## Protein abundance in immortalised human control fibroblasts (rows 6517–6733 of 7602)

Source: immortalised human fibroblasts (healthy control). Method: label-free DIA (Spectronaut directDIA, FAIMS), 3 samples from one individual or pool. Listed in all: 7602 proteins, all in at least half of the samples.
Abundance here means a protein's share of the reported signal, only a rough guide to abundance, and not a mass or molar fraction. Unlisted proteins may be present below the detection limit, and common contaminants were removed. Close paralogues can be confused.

MATN2 (Matrilin-2) [O00339]: 3 ppm; LHFPL6 (LHFPL tetraspan subfamily member 6 protein) [Q9Y693]: 3 ppm; RNF6 (E3 ubiquitin-protein ligase RNF6) [Q9Y252]: 3 ppm; BORCS8 (BLOC-1-related complex subunit 8) [Q96FH0]: 3 ppm; GMCL1 (Germ cell-less protein-like 1) [Q96IK5]: 3 ppm; LARP6 (La-related protein 6) [Q9BRS8]: 3 ppm; ZER1 (Protein zer-1 homolog) [Q7Z7L7]: 3 ppm; RFFL (E3 ubiquitin-protein ligase rififylin) [Q8WZ73]: 3 ppm; RFX5 (DNA-binding protein RFX5) [P48382]: 3 ppm; SLC66A2 (Solute carrier family 66 member 2) [Q8N2U9]: 3 ppm; MND1 (Meiotic nuclear division protein 1 homolog) [Q9BWT6]: 3 ppm; OGFRL1 (Opioid growth factor receptor-like protein 1) [Q5TC84]: 3 ppm; APBA3 (Amyloid-beta A4 precursor protein-binding family A member 3) [O96018]: 3 ppm; TUT1 (Speckle targeted PIP5K1A-regulated poly(A) polymerase) [Q9H6E5]: 3 ppm; MTMR3 (Phosphatidylinositol-3,5-bisphosphate 3-phosphatase MTMR3) [Q13615]: 3 ppm; COL7A1 (Collagen alpha-1(VII) chain) [Q02388]: 3 ppm; IP6K1 (Inositol hexakisphosphate kinase 1) [Q92551]: 3 ppm; UXT (Protein UXT) [Q9UBK9]: 3 ppm; ASB6 (Ankyrin repeat and SOCS box protein 6) [Q9NWX5]: 3 ppm; MAP3K4 (Mitogen-activated protein kinase kinase kinase 4) [Q9Y6R4]: 3 ppm.
BIRC2 (Baculoviral IAP repeat-containing protein 2) [Q13490]: 3 ppm; TBC1D2 (TBC1 domain family member 2A) [Q9BYX2]: 3 ppm; SMG7 (Nonsense-mediated mRNA decay factor SMG7) [Q92540]: 3 ppm; RTN1 (Reticulon-1) [Q16799]: 3 ppm; SELENOF (Selenoprotein F) [O60613]: 3 ppm; ZNF618 (Zinc finger protein 618) [Q5T7W0]: 3 ppm; INHBA (Inhibin beta A chain) [P08476]: 3 ppm; KRT8 (Keratin, type II cytoskeletal 8) [P05787]: 3 ppm; DEAF1 (Deformed epidermal autoregulatory factor 1 homolog) [O75398]: 3 ppm; RAD51C (DNA repair protein RAD51 homolog 3) [O43502]: 3 ppm; ZFYVE19 (Abscission/NoCut checkpoint regulator) [Q96K21]: 3 ppm; ALKBH7 (Alpha-ketoglutarate-dependent dioxygenase alkB homolog 7, mitochondrial) [Q9BT30]: 3 ppm; TTC31 (Tetratricopeptide repeat protein 31) [Q49AM3]: 3 ppm; TGFBRAP1 (Transforming growth factor-beta receptor-associated protein 1) [Q8WUH2]: 3 ppm; HECW2 (E3 ubiquitin-protein ligase HECW2) [Q9P2P5]: 3 ppm; RBM23 (Probable RNA-binding protein 23) [Q86U06]: 3 ppm; KANSL2 (KAT8 regulatory NSL complex subunit 2) [Q9H9L4]: 3 ppm; SEL1L3 (Protein sel-1 homolog 3) [Q68CR1]: 3 ppm; CYP1B1 (Cytochrome P450 1B1) [Q16678]: 3 ppm; CEP250 (Centrosome-associated protein CEP250) [Q9BV73]: 3 ppm.
DOP1B (Protein DOP1B) [Q9Y3R5]: 3 ppm; RGS10 (Regulator of G-protein signaling 10) [O43665]: 3 ppm; FEM1B (Protein fem-1 homolog B) [Q9UK73]: 3 ppm; TMEM161A (Transmembrane protein 161A) [Q9NX61]: 3 ppm; SLF2 (SMC5-SMC6 complex localization factor protein 2) [Q8IX21]: 2.9 ppm; USP20 (Ubiquitin carboxyl-terminal hydrolase 20) [Q9Y2K6]: 2.9 ppm; CCDC117 (Coiled-coil domain-containing protein 117) [Q8IWD4]: 2.9 ppm; CCDC186 (Coiled-coil domain-containing protein 186) [Q7Z3E2]: 2.9 ppm; DTNB (Dystrobrevin beta) [O60941]: 2.9 ppm; DGKE (Diacylglycerol kinase epsilon) [P52429]: 2.9 ppm; OIP5 (Protein Mis18-beta) [O43482]: 2.9 ppm; MICU3 (Calcium uptake protein 3, mitochondrial) [Q86XE3]: 2.9 ppm; SSH3 (Protein phosphatase Slingshot homolog 3) [Q8TE77]: 2.9 ppm; TRAF3 (TNF receptor-associated factor 3) [Q13114]: 2.9 ppm; SREBF2 (Sterol regulatory element-binding protein 2) [Q12772]: 2.9 ppm; FKTN (Ribitol-5-phosphate transferase FKTN) [O75072]: 2.9 ppm; RBCK1 (RanBP-type and C3HC4-type zinc finger-containing protein 1) [Q9BYM8]: 2.9 ppm; AMMECR1L (AMMECR1-like protein) [Q6DCA0]: 2.9 ppm; SARM1 (NAD(+) hydrolase SARM1) [Q6SZW1]: 2.9 ppm; ZFAND2B (AN1-type zinc finger protein 2B) [Q8WV99]: 2.9 ppm.
PLEKHF1 (Pleckstrin homology domain-containing family F member 1) [Q96S99]: 2.9 ppm; ASAP2 (Arf-GAP with SH3 domain, ANK repeat and PH domain-containing protein 2) [O43150]: 2.9 ppm; SAMD9L (Sterile alpha motif domain-containing protein 9-like) [Q8IVG5]: 2.9 ppm; TPCN1 (Two pore channel protein 1) [Q9ULQ1]: 2.9 ppm; REST (RE1-silencing transcription factor) [Q13127]: 2.9 ppm; NQO2 (Ribosyldihydronicotinamide dehydrogenase [quinone]) [P16083]: 2.9 ppm; FANCL (E3 ubiquitin-protein ligase FANCL) [Q9NW38]: 2.9 ppm; RNF14 (E3 ubiquitin-protein ligase RNF14) [Q9UBS8]: 2.9 ppm; IGFBP4 (Insulin-like growth factor-binding protein 4) [P22692]: 2.9 ppm; HIF1AN (Hypoxia-inducible factor 1-alpha inhibitor) [Q9NWT6]: 2.9 ppm; OARD1 (ADP-ribose glycohydrolase OARD1) [Q9Y530]: 2.9 ppm; HEBP2 (Heme-binding protein 2) [Q9Y5Z4]: 2.9 ppm; MAPK8 (Mitogen-activated protein kinase 8) [P45983]: 2.9 ppm; RCOR3 (REST corepressor 3) [Q9P2K3]: 2.9 ppm; FAM107B (Protein FAM107B) [Q9H098]: 2.9 ppm; OSBPL2 (Oxysterol-binding protein-related protein 2) [Q9H1P3]: 2.9 ppm; SLC22A4 (Solute carrier family 22 member 4) [Q9H015]: 2.9 ppm; PRUNE2 (Protein prune homolog 2) [Q8WUY3]: 2.9 ppm; ZDHHC8 (Palmitoyltransferase ZDHHC8) [Q9ULC8]: 2.9 ppm; ZNF654 (Zinc finger protein 654) [Q8IZM8]: 2.9 ppm.
TNIP1 (TNFAIP3-interacting protein 1) [Q15025]: 2.9 ppm; WIPI1 (WD repeat domain phosphoinositide-interacting protein 1) [Q5MNZ9]: 2.9 ppm, seen in 2 of 3; AP4B1 (AP-4 complex subunit beta-1) [Q9Y6B7]: 2.9 ppm; SYT11 (Synaptotagmin-11) [Q9BT88]: 2.9 ppm; EFCAB14 (EF-hand calcium-binding domain-containing protein 14) [O75071]: 2.9 ppm; RNF34 (E3 ubiquitin-protein ligase RNF34) [Q969K3]: 2.8 ppm; AKT3 (RAC-gamma serine/threonine-protein kinase) [Q9Y243]: 2.8 ppm; ABAT (4-aminobutyrate aminotransferase, mitochondrial) [P80404]: 2.8 ppm; MAP4K3 (Mitogen-activated protein kinase kinase kinase kinase 3) [Q8IVH8]: 2.8 ppm; EPDR1 (Mammalian ependymin-related protein 1) [Q9UM22]: 2.8 ppm; SEC14L2 (SEC14-like protein 2) [O76054]: 2.8 ppm; TYW5 (tRNA wybutosine-synthesizing protein 5) [A2RUC4]: 2.8 ppm; ZBTB14 (Zinc finger and BTB domain-containing protein 14) [O43829]: 2.8 ppm; NAAA (N-acylethanolamine-hydrolyzing acid amidase) [Q02083]: 2.8 ppm; STON1 (Stonin-1) [Q9Y6Q2]: 2.8 ppm; UBXN8 (UBX domain-containing protein 8) [O00124]: 2.8 ppm; MTG2 (Mitochondrial ribosome-associated GTPase 2) [Q9H4K7]: 2.8 ppm; ADAMTS12 (A disintegrin and metalloproteinase with thrombospondin motifs 12) [P58397]: 2.8 ppm; PIK3CD (Phosphatidylinositol 4,5-bisphosphate 3-kinase catalytic subunit delta isoform) [O00329]: 2.8 ppm; TLE5 (TLE family member 5) [Q08117]: 2.8 ppm.
EEF2K (Eukaryotic elongation factor 2 kinase) [O00418]: 2.8 ppm; TMEM147 (BOS complex subunit TMEM147) [Q9BVK8]: 2.8 ppm, seen in 2 of 3; PAFAH2 (Platelet-activating factor acetylhydrolase 2, cytoplasmic) [Q99487]: 2.8 ppm; ZNF185 (Zinc finger protein 185) [O15231]: 2.8 ppm; PUSL1 (tRNA pseudouridine synthase-like 1) [Q8N0Z8]: 2.8 ppm; COQ3 (Ubiquinone biosynthesis O-methyltransferase, mitochondrial) [Q9NZJ6]: 2.8 ppm; FAM234B (Protein FAM234B) [A2RU67]: 2.8 ppm; DPP8 (Dipeptidyl peptidase 8) [Q6V1X1]: 2.8 ppm; RPS6KB1 (Ribosomal protein S6 kinase beta-1) [P23443]: 2.8 ppm; KLC4 (Kinesin light chain 4) [Q9NSK0]: 2.8 ppm; MLLT10 (Protein AF-10) [P55197]: 2.8 ppm; ITGB3BP (Centromere protein R) [Q13352]: 2.8 ppm; CCDC85C (Coiled-coil domain-containing protein 85C) [A6NKD9]: 2.8 ppm; ALKBH4 (Alpha-ketoglutarate-dependent dioxygenase alkB homolog 4) [Q9NXW9]: 2.8 ppm; KCTD12 (BTB/POZ domain-containing protein KCTD12) [Q96CX2]: 2.8 ppm; CCDC92 (Coiled-coil domain-containing protein 92) [Q53HC0]: 2.8 ppm, seen in 2 of 3; NUBP1 (Cytosolic Fe-S cluster assembly factor NUBP1) [P53384]: 2.8 ppm; HYI (Putative hydroxypyruvate isomerase) [Q5T013]: 2.8 ppm; PEX12 (Peroxisome assembly protein 12) [O00623]: 2.8 ppm; RECQL4 (ATP-dependent DNA helicase Q4) [O94761]: 2.8 ppm.
NAXD (ATP-dependent (S)-NAD(P)H-hydrate dehydratase) [Q8IW45]: 2.8 ppm; NAV3 (Neuron navigator 3) [Q8IVL0]: 2.8 ppm; PATZ1 (POZ-, AT hook-, and zinc finger-containing protein 1) [Q9HBE1]: 2.8 ppm; PPP3CC (Serine/threonine-protein phosphatase 2B catalytic subunit gamma isoform) [P48454]: 2.8 ppm; RNF139 (E3 ubiquitin-protein ligase RNF139) [Q8WU17]: 2.8 ppm; LIMS2 (LIM and senescent cell antigen-like-containing domain protein 2) [Q7Z4I7]: 2.8 ppm; FOSB (Protein FosB) [P53539]: 2.8 ppm; RUFY3 (Protein RUFY3) [Q7L099]: 2.8 ppm; ITGB1BP1 (Integrin beta-1-binding protein 1) [O14713]: 2.8 ppm; P4HTM (Transmembrane prolyl 4-hydroxylase) [Q9NXG6]: 2.8 ppm; FOXF1/FOXF2 (Forkhead box protein F1) [Q12946]: 2.8 ppm; LAMA5 (Laminin subunit alpha-5) [O15230]: 2.8 ppm; CORO2A (Coronin-2A) [Q92828]: 2.8 ppm; KMT2C (Histone-lysine N-methyltransferase 2C) [Q8NEZ4]: 2.7 ppm; FBXO9 (F-box only protein 9) [Q9UK97]: 2.7 ppm; DENND2B (DENN domain-containing protein 2B) [P78524]: 2.7 ppm; S1PR1 (Sphingosine 1-phosphate receptor 1) [P21453]: 2.7 ppm; YPEL5 (Protein yippee-like 5) [P62699]: 2.7 ppm; ARG1 (Arginase-1) [P05089]: 2.7 ppm; WDR54 (WD repeat-containing protein 54) [Q9H977]: 2.7 ppm.
EFEMP1 (EGF-containing fibulin-like extracellular matrix protein 1) [Q12805]: 2.7 ppm; ZBTB17 (Zinc finger and BTB domain-containing protein 17) [Q13105]: 2.7 ppm; PSMG4 (Proteasome assembly chaperone 4) [Q5JS54]: 2.7 ppm; ETV6 (Transcription factor ETV6) [P41212]: 2.7 ppm; RALGPS2 (Ras-specific guanine nucleotide-releasing factor RalGPS2) [Q86X27]: 2.7 ppm; PLEKHM1 (Pleckstrin homology domain-containing family M member 1) [Q9Y4G2]: 2.7 ppm; KLHL11 (Kelch-like protein 11) [Q9NVR0]: 2.7 ppm; TDRKH (Tudor and KH domain-containing protein) [Q9Y2W6]: 2.7 ppm; PAMR1 (Inactive serine protease PAMR1) [Q6UXH9]: 2.7 ppm; GON4L (GON-4-like protein) [Q3T8J9]: 2.7 ppm; PGGT1B (Geranylgeranyl transferase type-1 subunit beta) [P53609]: 2.7 ppm; ZNF791 (Zinc finger protein 791) [Q3KP31]: 2.7 ppm; USP25 (Ubiquitin carboxyl-terminal hydrolase 25) [Q9UHP3]: 2.7 ppm; RRM2B (Ribonucleoside-diphosphate reductase subunit M2 B) [Q7LG56]: 2.7 ppm; VCAN (Versican core protein) [P13611]: 2.7 ppm; HSF1 (Heat shock factor protein 1) [Q00613]: 2.7 ppm; TUBGCP6 (Gamma-tubulin complex component 6) [Q96RT7]: 2.7 ppm; CREB5 (Cyclic AMP-responsive element-binding protein 5) [Q02930]: 2.7 ppm; CEP83 (Centrosomal protein of 83 kDa) [Q9Y592]: 2.7 ppm; IFT74 (Intraflagellar transport protein 74 homolog) [Q96LB3]: 2.7 ppm.
NSMAF (Protein FAN) [Q92636]: 2.7 ppm; PAPOLG (Poly(A) polymerase gamma) [Q9BWT3]: 2.7 ppm; PLEKHJ1 (Pleckstrin homology domain-containing family J member 1) [Q9NW61]: 2.7 ppm; PTEN (Phosphatidylinositol 3,4,5-trisphosphate 3-phosphatase and dual-specificity protein phosphatase PTEN) [P60484]: 2.7 ppm; TRIM41 (E3 ubiquitin-protein ligase TRIM41) [Q8WV44]: 2.7 ppm; PCDH18 (Protocadherin-18) [Q9HCL0]: 2.7 ppm; FRA10AC1 (Protein FRA10AC1) [Q70Z53]: 2.7 ppm; FOXM1 (Forkhead box protein M1) [Q08050]: 2.7 ppm; ZNF689 (Zinc finger protein 689) [Q96CS4]: 2.7 ppm; RELB (Transcription factor RelB) [Q01201]: 2.7 ppm; CXCL12 (Stromal cell-derived factor 1) [P48061]: 2.7 ppm, seen in 2 of 3; UBE3B (Ubiquitin-protein ligase E3B) [Q7Z3V4]: 2.7 ppm; TBCK (TBC domain-containing protein kinase-like protein) [Q8TEA7]: 2.7 ppm; POC1A (POC1 centriolar protein homolog A) [Q8NBT0]: 2.7 ppm; SLC35C2 (Solute carrier family 35 member C2) [Q9NQQ7]: 2.7 ppm; MFSD8 (Major facilitator superfamily domain-containing protein 8) [Q8NHS3]: 2.7 ppm, seen in 2 of 3; INA (Alpha-internexin) [Q16352]: 2.7 ppm; SLC25A44 (Solute carrier family 25 member 44) [Q96H78]: 2.7 ppm, seen in 2 of 3; PMS1 (PMS1 protein homolog 1) [P54277]: 2.7 ppm; PLEKHA3 (Pleckstrin homology domain-containing family A member 3) [Q9HB20]: 2.7 ppm.
HOMER1 (Homer protein homolog 1) [Q86YM7]: 2.7 ppm; DCUN1D4 (DCN1-like protein 4) [Q92564]: 2.7 ppm; XYLT1 (Xylosyltransferase 1) [Q86Y38]: 2.6 ppm; SNAP47 (Synaptosomal-associated protein 47) [Q5SQN1]: 2.6 ppm; ZFP1 (Zinc finger protein 1 homolog) [Q6P2D0]: 2.6 ppm; NDST2 (Bifunctional heparan sulfate N-deacetylase/N-sulfotransferase 2) [P52849]: 2.6 ppm; ZNF445 (Zinc finger protein 445) [P59923]: 2.6 ppm; EDEM1 (ER degradation-enhancing alpha-mannosidase-like protein 1) [Q92611]: 2.6 ppm; CCND3 (G1/S-specific cyclin-D3) [P30281]: 2.6 ppm; LAMA2 (Laminin subunit alpha-2) [P24043]: 2.6 ppm; TAFAZZIN (Tafazzin) [Q16635]: 2.6 ppm; KDM5B (Lysine-specific demethylase 5B) [Q9UGL1]: 2.6 ppm; MFAP2 (Microfibrillar-associated protein 2) [P55001]: 2.6 ppm, seen in 2 of 3; NAA38 (N-alpha-acetyltransferase 38, NatC auxiliary subunit) [Q9BRA0]: 2.6 ppm; RALGAPB (Ral GTPase-activating protein subunit beta) [Q86X10]: 2.6 ppm; TAF15 (TATA-binding protein-associated factor 2N) [Q92804]: 2.6 ppm; MIB2 (E3 ubiquitin-protein ligase MIB2) [Q96AX9]: 2.6 ppm; KMT5A (N-lysine methyltransferase KMT5A) [Q9NQR1]: 2.6 ppm; WDFY3 (WD repeat and FYVE domain-containing protein 3) [Q8IZQ1]: 2.6 ppm; ISG20 (Interferon-stimulated gene 20 kDa protein) [Q96AZ6]: 2.6 ppm.
RYBP (RING1 and YY1-binding protein) [Q8N488]: 2.6 ppm; SAV1 (Protein salvador homolog 1) [Q9H4B6]: 2.6 ppm; LRP12 (Low-density lipoprotein receptor-related protein 12) [Q9Y561]: 2.6 ppm; IRAK4 (Interleukin-1 receptor-associated kinase 4) [Q9NWZ3]: 2.6 ppm; B3GNT2 (N-acetyllactosaminide beta-1,3-N-acetylglucosaminyltransferase 2) [Q9NY97]: 2.6 ppm; ADISSP (Adipose-secreted signaling protein) [Q9GZN8]: 2.6 ppm, seen in 2 of 3; KLHL20 (Kelch-like protein 20) [Q9Y2M5]: 2.6 ppm; EDRF1 (Erythroid differentiation-related factor 1) [Q3B7T1]: 2.6 ppm; LOXL3 (Lysyl oxidase homolog 3) [P58215]: 2.6 ppm; FAM219A (Protein FAM219A) [Q8IW50]: 2.6 ppm; S100A3 (Protein S100-A3) [P33764]: 2.6 ppm, seen in 2 of 3; FAM171A1 (Protein FAM171A1) [Q5VUB5]: 2.6 ppm; SLC2A10 (Solute carrier family 2, facilitated glucose transporter member 10) [O95528]: 2.6 ppm; AS3MT (Arsenite methyltransferase) [Q9HBK9]: 2.6 ppm; TCF7L2 (Transcription factor 7-like 2) [Q9NQB0]: 2.6 ppm; PHLPP1 (PH domain leucine-rich repeat-containing protein phosphatase 1) [O60346]: 2.6 ppm; PARD3B (Partitioning defective 3 homolog B) [Q8TEW8]: 2.6 ppm.